Ciprofloxacin treatment of Escherichia coli M6: whole-cell proteome

Ciprofloxacin is a fluoroquinolone antibiotic that traps DNA gyrase and topoisomerase IV on DNA, producing double-strand breaks. In E. coli this DNA damage activates the SOS response, in which RecA relieves LexA repression of DNA repair genes. Whole-cell proteomes of the strain M6 treated with ciprofloxacin were compared with untreated cells.

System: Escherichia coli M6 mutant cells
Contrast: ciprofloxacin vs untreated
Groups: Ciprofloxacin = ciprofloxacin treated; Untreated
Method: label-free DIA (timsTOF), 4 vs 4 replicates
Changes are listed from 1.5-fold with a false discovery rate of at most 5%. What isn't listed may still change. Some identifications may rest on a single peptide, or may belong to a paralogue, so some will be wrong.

Of 1847 proteins compared, 3 were higher and none lower in “Ciprofloxacin” than in “Untreated”.

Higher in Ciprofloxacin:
dinI – DNA damage-inducible protein I  3×, 4/4 agree, q=0.0001
recA – Protein RecA  2.3×, 4/4 agree, q=5e-05
uvrA – UvrABC system protein A  1.8×, 4/4 agree, q=0.0003

The proteins that rise are all members of the SOS regulon: RecA, the nucleotide excision repair protein UvrA and the RecA modulator DinI. This is the expected response to quinolone-induced DNA damage.